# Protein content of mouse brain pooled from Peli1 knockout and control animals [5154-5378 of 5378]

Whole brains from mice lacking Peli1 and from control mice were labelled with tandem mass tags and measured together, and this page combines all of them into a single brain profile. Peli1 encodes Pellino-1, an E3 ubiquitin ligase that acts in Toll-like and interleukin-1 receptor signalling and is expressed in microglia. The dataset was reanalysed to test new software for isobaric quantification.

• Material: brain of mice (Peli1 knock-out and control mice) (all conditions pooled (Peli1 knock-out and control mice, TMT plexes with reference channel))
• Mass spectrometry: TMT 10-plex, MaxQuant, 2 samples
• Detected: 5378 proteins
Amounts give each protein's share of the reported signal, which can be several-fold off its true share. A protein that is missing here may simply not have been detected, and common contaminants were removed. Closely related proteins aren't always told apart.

| Gene | Protein id | Protein | Amount (ppm) |
| --- | --- | --- | --- |
| Sgf29 | Q9DA08 | SAGA-associated factor 29 | 0.65 |
| Scrib | Q80U72 | Protein scribble homolog | 0.65 |
| Cul7/Cul9 | Q8VE73 | Cullin-7 | 0.65 |
| Abcg1 | Q64343 | ATP-binding cassette sub-family G member 1 | 0.64 |
| Mrps33 | Q9D2R8 | Small ribosomal subunit protein mS33 | 0.64 |
| Guf1 | Q8C3X4 | Translation factor Guf1, mitochondrial | 0.64 |
| Tspo | P50637 | Translocator protein | 0.64 |
| Bmpr1b | P36898 | Bone morphogenetic protein receptor type-1B | 0.63 |
| Csnk1d | Q9DC28 | Casein kinase I isoform delta | 0.63 |
| Slc25a29 | Q8BL03 | Mitochondrial basic amino acids transporter | 0.63 |
| Xab2 | Q9DCD2 | Pre-mRNA-splicing factor SYF1 | 0.63 |
| Otud4 | B2RRE7 | OTU domain-containing protein 4 | 0.63 |
| Wsb2 | O54929 | WD repeat and SOCS box-containing protein 2 | 0.62 |
| Elapor2 | Q3UZV7 | Endosome/lysosome-associated apoptosis and autophagy regulator family member 2 | 0.62 |
| Bloc1s1 | O55102 | Biogenesis of lysosome-related organelles complex 1 subunit 1 | 0.62 |
| Hapln3 | Q80WM5 | Hyaluronan and proteoglycan link protein 3 | 0.62 |
| Rell1 | Q8K2J7 | RELT-like protein 1 | 0.62 |
| Unc80 | Q8BLN6 | Protein unc-80 homolog | 0.62 |
| Irf2bp1 | Q8R3Y8 | Interferon regulatory factor 2-binding protein 1 | 0.61 |
| Gal3st3 | P61315 | Galactose-3-O-sulfotransferase 3 | 0.61 |
| Xrn1 | P97789 | 5'-3' exoribonuclease 1 | 0.61 |
| Cdk19/Cdk8 | Q8BWD8 | Cyclin-dependent kinase 19 | 0.61 |
| Mad1l1 | Q9WTX8 | Mitotic spindle assembly checkpoint protein MAD1 | 0.61 |
| Slc13a3 | Q91Y63 | Na(+)/dicarboxylate cotransporter 3 | 0.6 |
| Snx10 | Q9CWT3 | Sorting nexin-10 | 0.6 |
| Pigo | Q9JJI6 | GPI ethanolamine phosphate transferase 3, catalytic subunit | 0.6 |
| Ptpn6 | P29351 | Tyrosine-protein phosphatase non-receptor type 6 | 0.6 |
| Unc45a | Q99KD5 | Protein unc-45 homolog A | 0.6 |
| Slitrk3 | Q810B9 | SLIT and NTRK-like protein 3 | 0.6 |
| Stac2/Stac | Q8R1B0 | SH3 and cysteine-rich domain-containing protein 2 | 0.6 |
| Ubr5 | Q80TP3 | E3 ubiquitin-protein ligase UBR5 | 0.6 |
| Slc7a1 | Q09143 | High affinity cationic amino acid transporter 1 | 0.6 |
| Tmem151b | Q68FE7 | Transmembrane protein 151B | 0.59 |
| Adgra1 | Q8C4G9 | Adhesion G protein-coupled receptor A1 | 0.59 |
| Cnnm3 | Q32NY4 | Metal transporter CNNM3 | 0.59 |
| Ppm1l | Q8BHN0 | Protein phosphatase 1L | 0.59 |
| Tmem178a | Q9CZ16 | Transmembrane protein 178A | 0.59 |
| Hlcs | Q920N2 | Biotin--protein ligase | 0.59 |
| Myorg | Q69ZQ1 | Myogenesis-regulating glycosidase | 0.59 |
| Churc1 | Q6DG52 | Protein Churchill | 0.58 |
| Tmod3 | Q9JHJ0 | Tropomodulin-3 | 0.58 |
| Dnmt1 | P13864 | DNA (cytosine-5)-methyltransferase 1 | 0.58 |
| Rpp30 | O88796 | Ribonuclease P protein subunit p30 | 0.58 |
| Ccnk | O88874 | Cyclin-K | 0.58 |
| Zswim8 | Q3UHH1 | Zinc finger SWIM domain-containing protein 8 | 0.57 |
| Mto1 | Q923Z3 | 5-taurinomethyluridine-[tRNA] synthase subunit MTO1, mitochondrial | 0.57 |
| Dock5 | B2RY04 | Dedicator of cytokinesis protein 5 | 0.57 |
| Gpat4 | Q8K2C8 | Glycerol-3-phosphate acyltransferase 4 | 0.57 |
| Dnajc28 | Q8VCE1 | DnaJ homolog subfamily C member 28 | 0.57 |
| B4galnt1 | Q09200 | Beta-1,4 N-acetylgalactosaminyltransferase 1 | 0.56 |
| Kptn | Q8VCX6 | KICSTOR complex protein kaptin | 0.56 |
| Abl1 | P00520 | Tyrosine-protein kinase ABL1 | 0.56 |
| Adcy6 | Q01341 | Adenylate cyclase type 6 | 0.56 |
| Mettl13 | Q91YR5 | eEF1A lysine and N-terminal methyltransferase | 0.56 |
| Znf330 | Q922H9 | Zinc finger protein 330 | 0.56 |
| Fgf13 | P70377 | Fibroblast growth factor 13 | 0.56 |
| Brd4 | Q9ESU6 | Bromodomain-containing protein 4 | 0.56 |
| S100a5 | P63084 | Protein S100-A5 | 0.56 |
| Papola/Papolb | Q61183 | Poly(A) polymerase alpha | 0.55 |
| Urgcp | Q5NCI0 | Up-regulator of cell proliferation | 0.55 |
| Mrto4 | Q9D0I8 | mRNA turnover protein 4 homolog | 0.54 |
| Stx18 | Q8VDS8 | Syntaxin-18 | 0.54 |
| Fam117b | Q3U3E2 | Protein FAM117B | 0.53 |
| Slc35f6 | Q8VE96 | Solute carrier family 35 member F6 | 0.53 |
| Pld1 | Q9Z280 | Phospholipase D1 | 0.53 |
| Rnf146 | Q9CZW6 | E3 ubiquitin-protein ligase RNF146 | 0.53 |
| Nprl3 | Q8VIJ8 | GATOR1 complex protein NPRL3 | 0.53 |
| Alpl | P09242 | Alkaline phosphatase, tissue-nonspecific isozyme | 0.53 |
| Mon1a | Q6PDG8 | Vacuolar fusion protein MON1 homolog A | 0.53 |
| Cd2ap | Q9JLQ0 | CD2-associated protein | 0.53 |
| Srpk1 | O70551 | SRSF protein kinase 1 | 0.52 |
| Ascc3 | E9PZJ8 | Activating signal cointegrator 1 complex subunit 3 | 0.52 |
| Aph1a | Q8BVF7 | Gamma-secretase subunit APH-1A | 0.52 |
| Uqcc3 | Q8K2T4 | Ubiquinol-cytochrome-c reductase complex assembly factor 3 | 0.52 |
| Hk2 | O08528 | Hexokinase-2 | 0.52 |
| Rbm12b2/Rbm12b1 | Q66JV4 | RNA-binding protein 12B-B | 0.52 |
| Lrrc20 | Q8CI70 | Leucine-rich repeat-containing protein 20 | 0.51 |
| Bicd2 | Q921C5 | Protein bicaudal D homolog 2 | 0.51 |
| Cdc123 | Q8CII2 | Translation initiation factor eIF2 assembly protein | 0.51 |
| Cstpp1 | Q8BHR8 | Centriolar satellite-associated tubulin polyglutamylase complex regulator 1 | 0.51 |
| Sgpp1 | Q9JI99 | Sphingosine-1-phosphate phosphatase 1 | 0.5 |
| Pja1 | O55176 | E3 ubiquitin-protein ligase Praja-1 | 0.5 |
| Ndc1 | Q8VCB1 | Nucleoporin NDC1 | 0.49 |
| Zbtb20 | Q8K0L9 | Zinc finger and BTB domain-containing protein 20 | 0.49 |
| Arhgef25 | Q9CWR0 | Rho guanine nucleotide exchange factor 25 | 0.49 |
| Txlna | Q6PAM1 | Alpha-taxilin | 0.49 |
| Ucp3 | P56501 | Putative mitochondrial transporter UCP3 | 0.48 |
| Vwf | Q8CIZ8 | von Willebrand factor | 0.48 |
| Ctdp1 | Q7TSG2 | RNA polymerase II subunit A C-terminal domain phosphatase | 0.48 |
| Nol4l | Q6DIB4 | Nucleolar protein 4-like | 0.48 |
| Trmt6 | Q8CE96 | tRNA (adenine(58)-N(1))-methyltransferase non-catalytic subunit TRM6 | 0.48 |
| Phlda3 | Q9WV95 | Pleckstrin homology-like domain family A member 3 | 0.48 |
| Mapkapk2/Mapkapk3 | P49138 | MAP kinase-activated protein kinase 2 | 0.48 |
| Cth | Q8VCN5 | Cystathionine gamma-lyase | 0.48 |
| Lipe | P54310 | Hormone-sensitive lipase | 0.48 |
| Phax | Q9JJT9 | Phosphorylated adapter RNA export protein | 0.48 |
| Fam13c/Fam13a/Fam13b | Q9DBR2 | Protein FAM13C | 0.48 |
| Lancl3 | Q8CD19 | LanC-like protein 3 | 0.48 |
| Pcmtd2 | Q8BHD8 | Protein-L-isoaspartate O-methyltransferase domain-containing protein 2 | 0.48 |
| Smarcal1 | Q8BJL0 | SWI/SNF-related matrix-associated actin-dependent regulator of chromatin subfamily A-like protein 1 | 0.47 |
| Ythdc1 | E9Q5K9 | YTH domain-containing protein 1 | 0.47 |
| Acad11 | Q80XL6 | Acyl-CoA dehydrogenase family member 11 | 0.47 |
| Rsrc2 | A2RTL5 | Arginine/serine-rich coiled-coil protein 2 | 0.46 |
| Mix23 | Q8R3Q6 | Protein MIX23 | 0.46 |
| Rela | Q04207 | Transcription factor p65 | 0.45 |
| Ubxn7 | Q6P5G6 | UBX domain-containing protein 7 | 0.45 |
| Dbr1 | Q923B1 | Lariat debranching enzyme | 0.44 |
| Ephb6 | O08644 | Ephrin type-B receptor 6 | 0.44 |
| Zc3h12c | Q5DTV4 | Probable ribonuclease ZC3H12C | 0.44 |
| Srgap1 | Q91Z69 | SLIT-ROBO Rho GTPase-activating protein 1 | 0.44 |
| Arel1 | Q8CHG5 | Apoptosis-resistant E3 ubiquitin protein ligase 1 | 0.44 |
| Ifi204/Ifi205a/Ifi211/… | P0DOV2 | Interferon-activable protein 204 | 0.43 |
| Anapc7 | Q9WVM3 | Anaphase-promoting complex subunit 7 | 0.43 |
| Pnkp | Q9JLV6 | Bifunctional polynucleotide phosphatase/kinase | 0.43 |
| Mon1b | Q8BMQ8 | Vacuolar fusion protein MON1 homolog B | 0.43 |
| Lyn | P25911 | Tyrosine-protein kinase Lyn | 0.43 |
| Sdc2 | P43407 | Syndecan-2 | 0.42 |
| Atp9b | P98195 | Probable phospholipid-transporting ATPase IIB | 0.42 |
| Sec14l1 | A8Y5H7 | SEC14-like protein 1 | 0.42 |
| Dda1 | Q9D9Z5 | DET1- and DDB1-associated protein 1 | 0.42 |
| Zbtb7a | O88939 | Zinc finger and BTB domain-containing protein 7A | 0.41 |
| Ubap2 | Q91VX2 | Ubiquitin-associated protein 2 | 0.41 |
| Abca2 | P41234 | ATP-binding cassette sub-family A member 2 | 0.41 |
| Vamp8 | O70404 | Vesicle-associated membrane protein 8 | 0.41 |
| Stard3 | Q61542 | StAR-related lipid transfer protein 3 | 0.41 |
| Plekho2 | Q8K124 | Pleckstrin homology domain-containing family O member 2 | 0.4 |
| Tdrd3 | Q91W18 | Tudor domain-containing protein 3 | 0.4 |
| Gosr2 | O35166 | Golgi SNAP receptor complex member 2 | 0.4 |
| Custos | Q3UY34 | Protein CUSTOS | 0.39 |
| Cgnl1 | Q6AW69 | Cingulin-like protein 1 | 0.38 |
| Cast | P51125 | Calpastatin | 0.37 |
| Abcd4 | O89016 | Lysosomal cobalamin transporter ABCD4 | 0.37 |
| Rabep2 | Q91WG2 | Rab GTPase-binding effector protein 2 | 0.37 |
| Git2 | Q9JLQ2 | ARF GTPase-activating protein GIT2 | 0.36 |
| Fat3 | Q8BNA6 | Protocadherin Fat 3 | 0.36 |
| Slc25a26 | Q5U680 | Mitochondrial S-adenosylmethionine carrier protein | 0.36 |
| Prickle1 | Q3U5C7 | Prickle-like protein 1 | 0.36 |
| Cnot2 | Q8C5L3 | CCR4-NOT transcription complex subunit 2 | 0.36 |
| Dact3 | Q0PHV7 | Dapper homolog 3 | 0.36 |
| Sh3bp4 | Q921I6 | SH3 domain-binding protein 4 | 0.35 |
| Ankle2 | Q6P1H6 | Ankyrin repeat and LEM domain-containing protein 2 | 0.35 |
| Abca7 | Q91V24 | ATP-binding cassette sub-family A member 7 | 0.35 |
| Vma22 | Q8VE99 | Vacuolar ATPase assembly protein VMA22 | 0.35 |
| Dnajc2 | P54103 | DnaJ homolog subfamily C member 2 | 0.35 |
| Ppip5k2 | Q6ZQB6 | Inositol hexakisphosphate and diphosphoinositol-pentakisphosphate kinase 2 | 0.35 |
| Toe1 | Q9D2E2 | Target of EGR1 protein 1 | 0.35 |
| Mmp17 | Q9R0S3 | Matrix metalloproteinase-17 | 0.34 |
| Anks1a | P59672 | Ankyrin repeat and SAM domain-containing protein 1A | 0.34 |
| Shc2 | Q8BMC3 | SHC-transforming protein 2 | 0.34 |
| Fbxo45 | Q8K3B1 | F-box/SPRY domain-containing protein 1 | 0.34 |
| Eeig2 | Q8BQS4 | EEIG family member 2 | 0.34 |
| Golt1b | Q9CR60 | Vesicle transport protein GOT1B | 0.34 |
| Snx25 | Q3ZT31 | Sorting nexin-25 | 0.34 |
| Cacnb2 | Q8CC27 | Voltage-dependent L-type calcium channel subunit beta-2 | 0.33 |
| Amigo1 | Q80ZD8 | Amphoterin-induced protein 1 | 0.33 |
| Ptpn2 | Q06180 | Tyrosine-protein phosphatase non-receptor type 2 | 0.32 |
| Kcnc2 | Q14B80 | Voltage-gated potassium channel KCNC2 | 0.32 |
| Gnpnat1 | Q9JK38 | Glucosamine 6-phosphate N-acetyltransferase | 0.32 |
| Echdc2 | Q3TLP5 | Enoyl-CoA hydratase domain-containing protein 2, mitochondrial | 0.32 |
| Pkd2 | O35245 | Polycystin-2 | 0.31 |
| Exosc6 | Q8BTW3 | Exosome complex component MTR3 | 0.31 |
| Vstm2b | Q9JME9 | V-set and transmembrane domain-containing protein 2B | 0.31 |
| Ttc5 | Q99LG4 | Tetratricopeptide repeat protein 5 | 0.31 |
| Lrfn1 | Q2WF71 | Leucine-rich repeat and fibronectin type III domain-containing protein 1 | 0.3 |
| Lrrc14 | Q8VC16 | Leucine-rich repeat-containing protein 14 | 0.3 |
| Dph2 | Q9CR25 | 2-(3-amino-3-carboxypropyl)histidine synthase subunit 2 | 0.3 |
| Cttnbp2nl | Q99LJ0 | CTTNBP2 N-terminal-like protein | 0.3 |
| Oard1 | Q8R5F3 | ADP-ribose glycohydrolase OARD1 | 0.3 |
| Hivep2 | Q3UHF7 | Transcription factor HIVEP2 | 0.29 |
| Tnfrsf21 | Q9EPU5 | Tumor necrosis factor receptor superfamily member 21 | 0.29 |
| Frs2 | Q8C180 | Fibroblast growth factor receptor substrate 2 | 0.28 |
| Mrm3 | Q5ND52 | rRNA methyltransferase 3, mitochondrial | 0.27 |
| Sbno1 | Q689Z5 | Protein strawberry notch homolog 1 | 0.27 |
| Arhgap33 | Q80YF9 | Rho GTPase-activating protein 33 | 0.27 |
| Exosc7 | Q9D0M0 | Exosome complex exonuclease RRP42 | 0.27 |
| Prph | P15331 | Peripherin | 0.27 |
| Phyhd1 | Q9DB26 | Phytanoyl-CoA dioxygenase domain-containing protein 1 | 0.26 |
| Chd2 | E9PZM4 | Chromodomain-helicase-DNA-binding protein 2 | 0.26 |
| Tut4 | B2RX14 | Terminal uridylyltransferase 4 | 0.26 |
| Syt10 | Q9R0N4 | Synaptotagmin-10 | 0.26 |
| Jam2 | Q9JI59 | Junctional adhesion molecule B | 0.26 |
| Gtf2e1 | Q9D0D5 | General transcription factor IIE subunit 1 | 0.26 |
| Tut7 | Q5BLK4 | Terminal uridylyltransferase 7 | 0.26 |
| Dzip3 | Q7TPV2 | E3 ubiquitin-protein ligase DZIP3 | 0.25 |
| Shd | O88834 | SH2 domain-containing adapter protein D | 0.25 |
| Phlpp2 | Q8BXA7 | PH domain leucine-rich repeat-containing protein phosphatase 2 | 0.25 |
| Plxna3 | P70208 | Plexin-A3 | 0.24 |
| Atp6v0a2 | P15920 | V-type proton ATPase 116 kDa subunit a 2 | 0.24 |
| Top3b | Q9Z321 | DNA topoisomerase 3-beta-1 | 0.23 |
| Ints1 | Q6P4S8 | Integrator complex subunit 1 | 0.23 |
| Cand2 | Q6ZQ73 | Cullin-associated NEDD8-dissociated protein 2 | 0.22 |
| Cyp4f14 | Q9EP75 | Leukotriene-B4 omega-hydroxylase 3 | 0.22 |
| Lrrk2 | Q5S006 | Leucine-rich repeat serine/threonine-protein kinase 2 | 0.22 |
| Rprd2 | Q6NXI6 | Regulation of nuclear pre-mRNA domain-containing protein 2 | 0.22 |
| Pak6 | Q3ULB5 | Serine/threonine-protein kinase PAK 6 | 0.21 |
| Nf2 | P46662 | Merlin | 0.21 |
| Slc35d3 | Q8BGF8 | Solute carrier family 35 member D3 | 0.21 |
| Ftsj3 | Q9DBE9 | pre-rRNA 2'-O-ribose RNA methyltransferase FTSJ3 | 0.2 |
| Cdkn2aip | Q8BI72 | CDKN2A-interacting protein | 0.2 |
| Phf14 | Q9D4H9 | PHD finger protein 14 | 0.2 |
| Ppp4r2 | Q0VGB7 | Serine/threonine-protein phosphatase 4 regulatory subunit 2 | 0.19 |
| Sobp | Q0P5V2 | Sine oculis-binding protein homolog | 0.19 |
| Ptpru | B1AUH1 | Receptor-type tyrosine-protein phosphatase U | 0.18 |
| Nacad | Q5SWP3 | NAC-alpha domain-containing protein 1 | 0.18 |
| Jak1 | P52332 | Tyrosine-protein kinase JAK1 | 0.18 |
| Dennd4b | Q3U1Y4 | DENN domain-containing protein 4B | 0.17 |
| Rnf181 | Q9CY62 | E3 ubiquitin-protein ligase RNF181 | 0.17 |
| Gpam | Q61586 | Glycerol-3-phosphate acyltransferase 1, mitochondrial | 0.16 |
| Ptk7 | Q8BKG3 | Inactive tyrosine-protein kinase 7 | 0.14 |
| Cyp2s1 | Q9DBX6 | Cytochrome P450 2S1 | 0.13 |
| Nudt7 | Q99P30 | Peroxisomal coenzyme A diphosphatase NUDT7 | 0.13 |
| Ikbkb | O88351 | Inhibitor of nuclear factor kappa-B kinase subunit beta | 0.12 |
| Unc13c | Q8K0T7 | Protein unc-13 homolog C | 0.12 |
| Gmeb2 | P58929 | Glucocorticoid modulatory element-binding protein 2 | 0.11 |
| Nubp1 | Q9R060 | Cytosolic Fe-S cluster assembly factor NUBP1 | 0.1 |
| Usp25 | P57080 | Ubiquitin carboxyl-terminal hydrolase 25 | 0.1 |
| Ddx47 | Q9CWX9 | Probable ATP-dependent RNA helicase DDX47 | 0.1 |
| Rac2 | Q05144 | Ras-related C3 botulinum toxin substrate 2 | 0.088 |
| Tap1 | P21958 | Antigen peptide transporter 1 | 0.08 |
| Slain2 | Q8CI08 | SLAIN motif-containing protein 2 | 0.066 |
| Gfm2 | Q8R2Q4 | Ribosome-releasing factor 2, mitochondrial | 0.059 |
| Dido1 | Q8C9B9 | Death-inducer obliterator 1 | 0.057 |
| Fam210b | Q9D8B6 | Protein FAM210B, mitochondrial | 0.045 |
| Disp2 | Q8CIP5 | Protein dispatched homolog 2 | 0.025 |
| Ptcd1 | Q8C2E4 | Pentatricopeptide repeat-containing protein 1, mitochondrial | 0.018 |